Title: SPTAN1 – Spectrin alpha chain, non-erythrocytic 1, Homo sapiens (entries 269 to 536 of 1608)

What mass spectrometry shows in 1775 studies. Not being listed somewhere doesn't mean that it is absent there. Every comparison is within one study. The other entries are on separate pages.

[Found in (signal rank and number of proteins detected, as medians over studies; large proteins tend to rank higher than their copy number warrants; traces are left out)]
• HUVEC-CS cells: rank 99 of 5900 (1 study)
• mammary gland: rank 40 of 950 (1 study)
• dental pulp stem cells: rank 86 of 4400 (1 study)
• HPAF-II cells: rank 68 of 2700 (3 studies, 58 to 110)
• SK-MEL-28 cells: rank 110 of 7000 (2 studies, 21 to 200)
• N/TERT keratinocytes: rank 90 of 4700 (1 study)
• dentate gyrus: rank 92 of 4900 (1 study)
• nasal mucosa: rank 65 of 2400 (2 studies, 22 to 110)
• bone marrow mesenchymal stromal cells: rank 93 of 4800 (2 studies, 40 to 150)
• ovarian tumor: rank 120 of 7300 (3 studies, 73 to 710)
• breast: rank 64 of 2300 (6 studies, 14 to 530)
• bronchial epithelial cells: rank 82 of 3700 (3 studies, 44 to 220)
• uterosacral ligament: rank 40 of 870 (1 study)
• iPSC-derived podocytes: rank 79 of 3400 (1 study)
• SQ20B cells: rank 77 of 3200 (1 study)
• occipital cortex: rank 84 of 3800 (1 study)
• LNCaP-abl cells: rank 59 of 1900 (1 study)
• heart left ventricle: rank 77 of 3100 (5 studies, 40 to 320)
• P12-ICHIKAWA cells: rank 80 of 3300 (1 study)
• head and neck squamous cell carcinoma tumor: rank 130 of 9200 (1 study)
• A1847 cells: rank 92 of 4400 (1 study)
• sensorimotor cortex: rank 79 of 3200 (1 study)
• paraganglioma: rank 82 of 3500 (1 study)
• MKN cells: rank 66 of 2200 (1 study)
• thymus: rank 79 of 3100 (1 study)
• glioblastoma stem cells: rank 78 of 2900 (2 studies, 51 to 100)
• temporal artery: rank 93 of 4200 (1 study)
• mesenchymal stem cells: rank 100 of 4800 (4 studies, 19 to 440)
• neutrophils: rank 78 of 2900 (5 studies, 18 to 370)
• Calu-3 cells (Homo sapiens with Severe acute respiratory syndrome coronavirus 2): rank 120 of 7400 (4 studies, 7 to 330)
• HSB-2 cells: rank 84 of 3300 (1 study)
• tumor pericytes: rank 110 of 5600 (1 study)
• spinal cord: rank 42 of 820 (1 study)
• ECRF24 cells: rank 85 of 3300 (1 study)
• hepatocytes: rank 88 of 3500 (7 studies, 40 to 500)
• BPH1 cells: rank 59 of 1600 (1 study)
• glioblastoma: rank 87 of 3400 (8 studies, middle half 39 to 210)
• subplate: rank 43 of 830 (1 study)
• PSN1 cells: rank 140 of 8900 (1 study)
• pancreatic tumor: rank 110 of 5100 (4 studies, 33 to 160)
• pancreatic ductal adenocarcinoma xenograft (Homo sapiens with Mus musculus): rank 80 of 2800 (1 study)
• H4 neuroglioma cells: rank 90 of 3500 (1 study)
• MRC-5 cells: rank 91 of 3500 (3 studies, 24 to 290)
• Burkitt lymphoma tumor: rank 110 of 4900 (1 study)
• SUM159PT cells: rank 120 of 5600 (6 studies, 17 to 990)
• placenta barrier model: rank 130 of 7000 (1 study)
• fibroblasts: rank 120 of 5700 (6 studies, 24 to 320)
• HPAC cells: rank 77 of 2400 (3 studies, 47 to 110)
• HFF-1 cells (Homo sapiens with Human betaherpesvirus 5): rank 110 of 5100 (1 study)
• alveoli: rank 59 of 1400 (1 study)
• neural retina: rank 45 of 810 (1 study)
• left atrium: rank 120 of 5300 (1 study)
• induced regulatory T cells: rank 94 of 3500 (1 study)
• medulloblastoma tumor: rank 140 of 8300 (1 study)
• parietal cortex: rank 97 of 3700 (1 study)
• colon organoids: rank 93 of 3300 (3 studies, 28 to 290)
• LM3 cells: rank 120 of 5300 (1 study)
• cultured cancer cells: rank 150 of 8300 (1 study)
• regulatory T cells: rank 91 of 3100 (1 study)
• SCC13 cells: rank 110 of 4400 (1 study)
• WPMY-1 cells: rank 91 of 3100 (1 study)
• metastatic pancreatic ductal adenocarcinoma tumor: rank 140 of 7000 (1 study)
• pancreatic islets: rank 110 of 4700 (3 studies, 31 to 370)
• RPE1 cells: rank 90 of 3000 (6 studies, 28 to 190)
• foreskin fibroblasts: rank 92 of 3000 (3 studies, 18 to 220)
• ACHN cells: rank 99 of 3400 (1 study)
• UMRC-2 cells: rank 83 of 2400 (1 study)
• epithelium overlying fibroblastic foci: rank 85 of 2500 (1 study)
• A549-ACE2 cells (Homo sapiens with Severe acute respiratory syndrome coronavirus 2): rank 130 of 5700 (3 studies, 9 to 280)
• muscle-tendon tissue: rank 93 of 3000 (1 study)
• high-grade glioma: rank 100 of 3500 (2 studies, 90 to 110)
• lung: rank 95 of 3100 (11 studies, middle half 86 to 130)
• 293T cells: rank 130 of 5400 (2 studies, 32 to 220)
• HPNE cells: rank 120 of 4900 (1 study)
• skin-derived mast cells: rank 110 of 4100 (1 study)
• SiHa cells (Homo sapiens with Human papillomavirus type 16): rank 110 of 3900 (1 study)
• CD34+ hematopoietic stem/progenitor cells: rank 140 of 7000 (1 study)
• small airway: rank 89 of 2600 (1 study)
• CFPAC-1 cells: rank 82 of 2200 (2 studies, 79 to 85)
• PEER cells: rank 100 of 3400 (1 study)
• lens: rank 52 of 880 (2 studies, 46 to 59)
• SCC61 cells: rank 100 of 3300 (1 study)
• SKM-1 cells: rank 140 of 6000 (1 study)
• medulla oblongata: rank 98 of 2900 (1 study)
• PL-21 cells: rank 140 of 5700 (1 study)
• NUGC-4 cells: rank 88 of 2300 (1 study)
• 451Lu cells: rank 120 of 4000 (1 study)
• RKO cells: rank 130 of 5200 (9 studies, middle half 120 to 270)
• cerebellar white matter: rank 55 of 890 (1 study)
• astrocytes: rank 120 of 4000 (3 studies, 32 to 330)
• HFE cells: rank 76 of 1700 (1 study)
• A549-ACE2 cells: rank 140 of 5700 (3 studies, 5 to 320)
• NCI-H838 cells: rank 110 of 3100 (1 study)
• meninges: rank 100 of 2800 (2 studies, 11 to 190)
• PC-3 cells: rank 140 of 5200 (11 studies, middle half 42 to 540)
• HFE145 cells: rank 93 of 2400 (1 study)
• Calu-3 cells: rank 160 of 7400 (2 studies, 18 to 310)
• placental villi: rank 110 of 3200 (1 study)
• NCI-H1650 cells: rank 110 of 3300 (1 study)
• cancer-associated fibroblasts: rank 160 of 6700 (2 studies, 25 to 290)
• ileal surface epithelium: rank 63 of 1100 (1 study)
• aortic smooth muscle cells: rank 140 of 5300 (1 study)
• hESC-derived organoids: rank 160 of 7200 (1 study)
• pancreas: rank 120 of 3600 (6 studies, 62 to 360)
• LOUCY cells: rank 120 of 3600 (1 study)
• DLD-1 cells: rank 120 of 3800 (9 studies, middle half 100 to 260)
• dermal microvascular endothelial cells: rank 160 of 6700 (2 studies, 9 to 310)
• CD34+ bone marrow cells: rank 130 of 4100 (1 study)
• Ewing sarcoma cells: rank 170 of 7300 (1 study)
• patient-derived tumoroids: rank 160 of 6600 (1 study)
• placental villi (Homo sapiens with Zika virus): rank 120 of 3200 (1 study)
• H1975 cells: rank 110 of 3000 (1 study)
• SW620 cells: rank 150 of 5000 (6 studies, 52 to 700)
• acute myeloid leukemia cells: rank 140 of 4300 (1 study)
• trigeminal ganglion: rank 100 of 2300 (1 study)
• mammary xenograft tumor (Homo sapiens with Mus musculus): rank 190 of 8100 (1 study)
• colon submucosa/wall: rank 120 of 3000 (1 study)
• ARPE-19 cells: rank 170 of 6600 (2 studies, 16 to 330)
• sural nerve: rank 65 of 920 (1 study)
• UT-7 cells: rank 160 of 5900 (1 study)
• SET-2 cells: rank 170 of 5900 (1 study)
• RMG-1 cells: rank 110 of 2500 (1 study)
• skeletal muscle myotubes: rank 130 of 3400 (2 studies, 10 to 250)
• hepatic progenitor cells: rank 130 of 3400 (1 study)
• RH36 cells: rank 150 of 4300 (1 study)
• pancreatic cancer cells: rank 180 of 6300 (3 studies, 93 to 1200)
• MKN45 cells: rank 110 of 2400 (1 study)
• trophectoderm stem cells: rank 130 of 3000 (1 study)
• MUTZ-3 cells: rank 150 of 4200 (1 study)
• THP-1 macrophages (Homo sapiens with Vaccinia virus): rank 200 of 7200 (1 study)
• C1R cells: rank 110 of 2200 (1 study)
• infrarenal aorta: rank 110 of 2300 (1 study)
• OECM-1 cells: rank 190 of 6700 (1 study)
• stem cell-derived islets: rank 160 of 4700 (1 study)
• MM6 cells: rank 180 of 5900 (1 study)
• colorectal tumor: rank 150 of 4000 (5 studies, 63 to 390)
• Mono-Mac-6 cells: rank 190 of 6000 (1 study)
• NB1 cells: rank 220 of 8300 (2 studies, 8 to 430)
• BJ-5ta cells: rank 200 of 6400 (1 study)
• pancreatic tumor stroma: rank 110 of 1900 (1 study)
• SUIT-2 cells: rank 120 of 2300 (2 studies)
• PL45 cells: rank 120 of 2500 (1 study)
• JSQ-3 cells: rank 140 of 3300 (1 study)
• colorectal cancer organoids: rank 170 of 4600 (4 studies, 3 to 230)
• colon: rank 160 of 4300 (9 studies, middle half 93 to 260)
• iPSC-derived cardiomyocytes: rank 170 of 4600 (8 studies, middle half 32 to 230)
• striatum: rank 73 of 840 (1 study)
• pheochromocytoma cells: rank 150 of 3600 (1 study)
• cerebral organoids: rank 190 of 5400 (9 studies, middle half 85 to 290)
• 3D intestinal model (Homo sapiens with Entamoeba histolytica): rank 90 of 1200 (1 study)
• ALL-SIL cells: rank 150 of 3300 (1 study)
• CD4+ T cells: rank 140 of 2700 (5 studies, 57 to 480)
• U1 cells (Homo sapiens with Human immunodeficiency virus 1): rank 210 of 6400 (1 study)
• skin fibroblasts: rank 170 of 3900 (10 studies, middle half 62 to 450)
• perirhinal cortex: rank 190 of 4900 (1 study)
• VCaP cells: rank 210 of 6300 (2 studies, 49 to 370)
• ME-1 cells: rank 200 of 5800 (1 study)
• SW480 cells: rank 210 of 6100 (8 studies, middle half 92 to 360)
• KM12 cells: rank 200 of 5500 (2 studies, 40 to 360)
• epidermis of skin equivalent: rank 160 of 3700 (1 study)
• B-ALL cells: rank 120 of 1800 (1 study)
• C3A cells: rank 160 of 3400 (1 study)
• CA1 region of hippocampus: rank 200 of 5300 (1 study)
• cholangiocytes: rank 240 of 7500 (1 study)
• 2102Ep cells: rank 160 of 3200 (1 study)
• Mast97 cells: rank 260 of 8700 (1 study)
• Capan-2 cells: rank 140 of 2400 (3 studies, 51 to 190)
• air-liquid interface bronchial epithelial cultures (Homo sapiens with Rhinovirus C): rank 120 of 1900 (1 study)
• brainstem organoids: rank 150 of 3000 (1 study)
• granulosa cells: rank 180 of 4000 (4 studies, 44 to 470)
• KGN cells: rank 180 of 4100 (3 studies, 54 to 200)
• kidney organoids: rank 170 of 3800 (2 studies, 130 to 220)
• hepatocyte spheroids: rank 160 of 3200 (3 studies, 110 to 220)
• KG-1 cells: rank 220 of 6000 (1 study)
• induced pluripotent stem cells: rank 240 of 7000 (20 studies, middle half 72 to 430)
• Caco-2 cells: rank 190 of 4500 (7 studies, 26 to 430)
• alveolar type 2 epithelial cells: rank 140 of 2600 (1 study)
• MOLT-16 cells: rank 160 of 3400 (1 study)
• cortical neurons: rank 130 of 2200 (1 study)
• lung alveoli: rank 120 of 1700 (1 study)
• breast lobules: rank 86 of 900 (1 study)
• peripheral blood AML blasts: rank 210 of 5500 (1 study)
• HSMM-C3 cells: rank 180 of 4100 (1 study)
• occipital artery: rank 190 of 4200 (1 study)
• cartilage chondrocytes: rank 160 of 3100 (1 study)
• HEK293T cells (Homo sapiens with Severe acute respiratory syndrome coronavirus 2): rank 210 of 5200 (1 study)
• A375 cells: rank 220 of 5500 (15 studies, middle half 150 to 480)
• SW1463 cells: rank 280 of 8600 (1 study)
• brainstem: rank 190 of 4000 (1 study)
• A673 cells: rank 230 of 5900 (2 studies, 160 to 300)
• left ventricle: rank 210 of 5000 (5 studies, 58 to 420)
• OE33 cells: rank 200 of 4600 (2 studies, 170 to 240)
• adrenal gland: rank 240 of 6300 (3 studies, 180 to 310)
• MDA-MB-435 cells: rank 140 of 2000 (1 study)
• NBL-S cells: rank 190 of 3900 (1 study)
• SH-SY5Y cells: rank 260 of 7100 (16 studies, middle half 74 to 450)
• induced neurons: rank 240 of 5900 (5 studies, 37 to 420)
• epidermis: rank 130 of 1900 (5 studies, 15 to 250)
• amnion: rank 140 of 2100 (1 study)
• dermal fibroblasts: rank 230 of 5300 (10 studies, middle half 150 to 440)
• triple-negative breast cancer cells: rank 150 of 2300 (1 study)
• bone marrow plasma cells: rank 230 of 4900 (2 studies, 22 to 430)
• HaCaT cells: rank 160 of 2500 (9 studies, middle half 110 to 400)
• endothelial cells: rank 170 of 2700 (2 studies, 11 to 320)
• peripheral blood leukemia cells: rank 250 of 5600 (3 studies, 200 to 320)
• HPDE cells: rank 160 of 2500 (1 study)
• cultured breast cell line: rank 270 of 6900 (1 study)
• ascending colon: rank 160 of 2300 (1 study)
• glomeruli: rank 93 of 790 (3 studies, 44 to 130)
• dorsal subventricular zone: rank 92 of 770 (1 study)
• Huh-7 Lunet cells: rank 170 of 2700 (1 study)
• thoracic aorta: rank 270 of 6800 (1 study)
• VL-17A cells: rank 260 of 6100 (1 study)
• HFF cells infected with parasites (Toxoplasma gondii with Homo sapiens): rank 210 of 4000 (1 study)
• Caki-1 cells: rank 160 of 2200 (3 studies, 140 to 330)
• HCT116 cells: rank 240 of 5100 (34 studies, middle half 150 to 320)
• PLB-985 cells: rank 260 of 5900 (1 study)
• OCI-AML5 cells: rank 260 of 5900 (1 study)
• dental pulp: rank 100 of 870 (1 study)
• A431/CCKBR cells: rank 200 of 3500 (1 study)
• colon goblet cells: rank 290 of 6800 (1 study)
• brain capillary: rank 69 of 390 (1 study)
• HUVEC: rank 270 of 6000 (7 studies, 17 to 700)
• RD cells: rank 310 of 7700 (2 studies, 230 to 390)
• KARPAS-45 cells: rank 200 of 3400 (1 study)
• brain parenchyma: rank 84 of 570 (1 study)
• testicular peritubular cells: rank 180 of 2600 (2 studies, 33 to 320)
• entorhinal cortex: rank 250 of 4800 (1 study)
• blood neutrophils: rank 210 of 3500 (10 studies, middle half 140 to 360)
• colorectal adenoma: rank 260 of 5200 (2 studies, 230 to 290)
• neuroblastoma cells: rank 140 of 1600 (3 studies, 20 to 500)
• Jurkat cells: rank 270 of 5600 (19 studies, middle half 71 to 370)
• uterine fluid: rank 180 of 2400 (1 study)
• liver: rank 250 of 4700 (21 studies, middle half 97 to 340)
• interventricular septum: rank 270 of 5400 (1 study)
• MAST109 cells: rank 350 of 8700 (1 study)
• LNCaP AI cells: rank 310 of 6700 (1 study)
• KCNR cells: rank 360 of 8700 (1 study)
• ovary: rank 230 of 3600 (2 studies, 190 to 270)
• transplanted colon organoids: rank 260 of 4700 (1 study)
• medulla-derived Silk-Ovarioids: rank 93 of 580 (1 study)
• Ishikawa cells: rank 280 of 5400 (2 studies, 61 to 510)
• peripheral blood leukocytes: rank 250 of 4100 (1 study)
• cortex-derived Silk-Ovarioids: rank 94 of 580 (1 study)
• breast tumor: rank 240 of 3700 (8 studies, middle half 130 to 480)
• U937 cells: rank 290 of 5400 (6 studies, 38 to 1400)
• esophagus: rank 210 of 2800 (6 studies, 15 to 650)
• cardiac organoids: rank 250 of 3900 (1 study)
• ChiPS4 cells: rank 240 of 3900 (1 study)
• exocrine pancreas: rank 300 of 5800 (2 studies, 300 to 310)
• Hs68 cells: rank 140 of 1200 (1 study)
• Huh1 cells: rank 310 of 5900 (2 studies, 34 to 580)
• patient-derived glioblastoma cells: rank 260 of 4100 (1 study)
• NCI-H1975 cells: rank 300 of 5500 (2 studies, 74 to 520)
• 786-O cells: rank 160 of 1600 (3 studies, 140 to 380)
• HMy2.C1R cells: rank 360 of 7700 (1 study)
• pancreatic cancer cell lines: rank 240 of 3500 (1 study)
• intestinal organoid monolayers (Homo sapiens with microbial community): rank 330 of 6300 (1 study)
• pancreatic β-like cell spheroids: rank 200 of 2400 (1 study)
• EA.hy926 cells: rank 370 of 7900 (2 studies, 220 to 510)
• A549-ACE2 cells (Homo sapiens with Severe acute respiratory syndrome-related coronavirus): rank 320 of 5700 (1 study)
• iPSC-derived neurons: rank 340 of 6800 (6 studies, 48 to 630)
• Caki-2 cells: rank 190 of 2100 (2 studies, 130 to 250)
• HepG2 cells: rank 330 of 6000 (20 studies, middle half 110 to 460)
• amygdala: rank 180 of 1700 (1 study)
• kidney: rank 200 of 2300 (8 studies, middle half 30 to 370)
• myoblasts: rank 220 of 2700 (2 studies, 63 to 380)
• EOL-1 cells: rank 320 of 5900 (1 study)